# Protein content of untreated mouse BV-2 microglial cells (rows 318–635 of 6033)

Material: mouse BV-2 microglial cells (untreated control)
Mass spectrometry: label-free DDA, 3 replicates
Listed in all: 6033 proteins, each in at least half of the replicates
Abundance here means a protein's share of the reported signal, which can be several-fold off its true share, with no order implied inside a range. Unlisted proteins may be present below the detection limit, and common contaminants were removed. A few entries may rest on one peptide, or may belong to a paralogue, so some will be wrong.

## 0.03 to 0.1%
Aars1 [Q8BGQ7]; Acaa1a [Q921H8]; Acp1 [Q9D358]; Actn1 [Q7TPR4]; Adsl [P54822]; Aimp1 [P31230]; Ak2 [Q9WTP6]; Akr1a1 [Q9JII6]; Akr1b1 [P45376]; Alyref2 [G3X9I4]; Anp32a [O35381]; Anp32b [Q9EST5]; Anxa3 [O35639]; Arf1 [P84078]; Arglu1 [Q3UL36]; Arhgdib [Q61599]; Arpc1b [Q9WV32]; Arpc5 [Q9CPW4]; Atp1a2 [Q6PIE5]; Atp1b3 [P97370].
Atp2a2 [O55143]; Atp5if1 [O35143]; Atp5mc2 [P56383]; Atp5pd [Q9DCX2]; Atp5po [Q9DB20]; Atp6v0c [P63082]; Atp6v1a [P50516]; Bag6 [Q3UF95]; Basp1 [Q91XV3]; Blvra [Q9CY64]; Bub3 [Q9WVA3]; Bzw1 [Q9CQC6]; C1d [O35473]; Cacybp [Q9CXW3]; Cap1 [P40124]; Caprin1 [Q60865]; Cbx3 [Q9DCC5]; Ccna2 [P51943]; Ccnl1 [Q52KE7]; Cct5 [P80316].
Cd63 [P41731]; Cd9 [P40240]; Cdk1 [P11440]; Cep162 [Q6ZQ06]; Cep295 [Q8BQ48]; Chpf [Q6IQX7]; Clic1 [Q9Z1Q5]; Cndp2 [Q9D1A2]; Cotl1 [Q9CQI6]; Cox5b [P19536]; Cse1l [Q9ERK4]; Csl [Q80X68]; Cstb [Q62426]; Ctsd [P18242]; Ctsz [Q9WUU7]; Cyb5b [Q9CQX2]; Cyb5r4 [Q3TDX8]; Cycs [P62897]; Cyfip1 [Q7TMB8]; Dars1 [Q922B2].
Ddost [O54734]; Ddx19a [Q61655]; Dhx15 [O35286]; Dhx9 [A0A087WPL5]; Dld [O08749]; Dlst [Q9D2G2]; Dnaja2 [Q9QYJ0]; Dstn [Q9R0P5]; Dut [Q9CQ43]; Efhd2 [Q8C845]; Eftud2 [O08810]; Eif1 [P48024]; Eif2s2 [Q99L45]; Eif3b [Q8JZQ9]; Eif3c [Q8R1B4]; Eif3d [O70194]; Eif3e [P60229]; Eif3f [Q9DCH4]; Eif3g [Q9Z1D1]; Eif3i [Q9QZD9].
Eif3l [Q8QZY1]; Eif4g2 [G3XA17]; Eif4h [Q9WUK2]; Elob [P62869]; Erp29 [P57759]; Etf1 [Q8BWY3]; Fabp4 [P04117]; Fau [P62862]; Fbl [P35550]; Fen1 [Q91Z50]; Fkbp1a [P26883]; Flna [Q8BTM8]; Fubp1 [Q3TUE1]; Galk1 [Q9R0N0]; Gclm [O09172]; Get3 [O54984]; Glud1 [P26443]; Gm43738 [A0A0G2JEA5]; Gmps [Q3THK7]; Gsn [P13020].
Gspt1 [Q8R050]; Gsto1 [O09131]; Hadhb [Q99JY0]; Hars1 [Q61035]; Hint1 [P70349]; Hip1 [Q8VD75]; Hnrnpa0 [Q9CX86]; Hnrnpd [Q60668]; Hp1bp3 [Q3TEA8]; Huwe1 [Q7TMY8]; Hyou1 [Q9JKR6]; Idh2 [P54071]; Impdh2 [P24547]; Iqgap1 [Q9JKF1]; Isyna1 [Q9JHU9]; Kars1 [Q99MN1]; Kif21a [Q9QXL2]; Kpnb1 [P70168]; Lamp1 [P11438]; Lamp2 [P17047].
Lasp1 [Q61792]; Lmnb1 [P14733]; Lrpap1 [P55302]; Lrrc59 [Q922Q8]; Macroh2a1 [Q9QZQ8]; Mat2a [Q3THS6]; Matr3 [Q8K310]; Mcm3 [P25206]; Mcm5 [P49718]; Mki67 [E9PVX6]; Mri1 [Q9CQT1]; Mrto4 [Q9D0I8]; Myh11 [O08638]; Myh9 [Q8VDD5]; Myl12b [Q3THE2]; Myof [Q69ZN7]; Naa15 [G3X8Y3]; Nampt [Q99KQ4]; Nap1l4 [Q78ZA7]; Nars1 [Q8BP47].
Ndufa4 [Q62425]; Niban2 [Q8R1F1]; Nme1 [P15532]; Nop2 [E9QN31]; Nop56 [Q9D6Z1]; Npc2 [Q9Z0J0]; Nsfl1c [Q9CZ44]; Nudc [O35685]; Nutf2 [P61971]; Oat [P29758]; Pabpc4 [Q6PHQ9]; Pak1ip1 [Q9DCE5]; Pbdc1 [Q9D0B6]; Pdha1 [P35486]; Pik3ap1 [Q9EQ32]; Plek [Q9JHK5]; Poglut2 [Q9JHP7]; Polk [Q9QUG2]; Por [P37040]; Ppp2cb [P62715].
Ppp2r1a [Q76MZ3]; Prdx3 [P20108]; Prdx4 [O08807]; Prkacb [P68181]; Prmt1 [Q9JIF0]; Prpf19 [Q99KP6]; Psap [Q61207]; Psma2 [P49722]; Psma6 [Q9QUM9]; Psmb4 [P99026]; Psmb6 [Q60692]; Psmc1 [P62192]; Psmc2 [P46471]; Psmd2 [Q8VDM4]; Psme1 [P97371]; Qki [Q9QYS9]; Rab5c [P35278]; Raly [A2AU61]; Rap1a [P62835]; Rbbp4 [Q60972].
Rbmxl1 [Q91VM5]; Romo1 [P60603]; Rpl30 [P62889]; Rpl36a [P83882]; Rpl39 [P62892]; Rps17 [P63276]; Rps24 [P62849]; Rps27l [Q6ZWY3]; Rrbp1 [Q99PL5]; Rttn [Q8R4Y8]; Ruvbl1 [P60122]; Ruvbl2 [Q9WTM5]; Sarnp [Q9D1J3]; Serpinb1a [Q9D154]; Serpinb6 [Q60854]; Sf3b2 [Q3UJB0]; Sfpq [Q8VIJ6]; Sh3bgrl [Q9JJU8]; Shmt1 [P50431]; Slc3a2 [P10852].
Snd1 [Q78PY7]; Snrnp70 [Q62376]; Snrpa [Q62189]; Snrpd2 [P62317]; Snrpd3 [P62320]; Snrpg [P62309]; Snx1 [Q6NZD2]; Srrt [Q99MR6]; Srsf5 [O35326]; Srsf7 [Q8BL97]; Ssr4 [Q62186]; Stt3a [P46978]; Tars1 [Q9D0R2]; Tecr [Q9CY27]; Tfrc [Q62351]; Tmed10 [Q9D1D4]; Trem3 [Q9JKE1]; Trim28 [Q62318]; Trmt112 [Q9DCG9]; Tufm [Q8BFR5].
Txlna [Q6PAM1]; Txnl1 [Q8CDN6]; U2af1 [Q9D883]; U2surp [Q6NV83]; Uap1l1 [Q3TW96]; Uba1 [Q02053]; Ube2d2 [P62838]; Ube2n [P61089]; Usp14 [Q9JMA1]; Vapa [Q9WV55]; Vcp [Q01853]; Vps26a [P40336]; Vps35 [Q9EQH3]; Yars [A2A7S7]; Ywhab [Q9CQV8]; Ywhaq [P68254].

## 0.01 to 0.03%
Abce1 [P61222]; Acat1 [Q8QZT1]; Aco2 [Q99KI0]; Acot7 [Q91V12]; Acp6 [Q8BP40]; Actb [E9Q5F4]; Actr2 [P61161]; Actr3 [Q99JY9]; Adh5 [P28474]; Ahcyl1 [Q80SW1]; Api5 [O35841]; Arpc4 [P59999]; Arpp19 [P56212]; Atp5mf [P56135]; Atp5mj [P56379]; Atp6v1e1 [P50518]; Atp6v1g1 [Q9CR51]; Bop1 [P97452]; Cdc42 [P60766]; Cmpk1 [Q9DBP5]; Ctps1 [P70698]; Cyb5r3 [Q9DCN2]; Cyba [Q61462]; Dab2 [P98078]; Ddx18 [Q8K363]; Dlat [Q8BMF4]; Dnajc2 [P54103]; Dpp3 [Q99KK7]; Eif1ax [Q8BMJ3].
Eif1b [Q9CXU9]; Eif3a [P23116]; Eif4e [P63073]; Etfb [Q9DCW4]; Ewsr1 [Q61545]; Fdps [Q920E5]; Fh [P97807]; Fkbp11 [Q9D1M7]; Fkbp4 [P30416]; Gars1 [Q9CZD3]; Gfer [P56213]; Glrx3 [Q9CQM9]; Hdac1 [O09106]; Hm13 [Q9D8V0]; Ifi47 [Q61635]; Ilf2 [Q9CXY6]; Ipo5 [Q8BKC5]; Lbr [Q3U9G9]; Mtch2 [Q791V5]; Mtdh [Q80WJ7]; Mthfd1l [Q3V3R1]; Mthfd2 [P18155]; Myo1f [Q8CG29]; Naa50 [Q6PGB6]; Nasp [Q99MD9]; Nudcd2 [Q9CQ48]; Nup93 [Q8BJ71]; Pes1 [Q9EQ61]; Pfkl [P12382].
Pfkp [Q9WUA3]; Prpf8 [Q99PV0]; Psmb7 [P70195]; Psmc6 [P62334]; Psmd14 [O35593]; Psmd3 [P14685]; Ptpn6 [P29351]; Ranbp2 [Q9ERU9]; Rars1 [Q9D0I9]; Sdha [Q8K2B3]; Sec61a1 [P61620]; Snu13 [Q9D0T1]; Sod2 [P09671]; Son [H9KV00]; Thop1 [A0A0R4IZY0]; Tomm20 [Q9DCC8]; Top1 [Q04750]; Trap1 [Q9CQN1]; Txn [P10639]; Ube2k [P61087]; Uchl5 [Q9WUP7]; Uqcrc1 [Q9CZ13]; Ywhah [P68510]; Znf207 [Q9JMD0].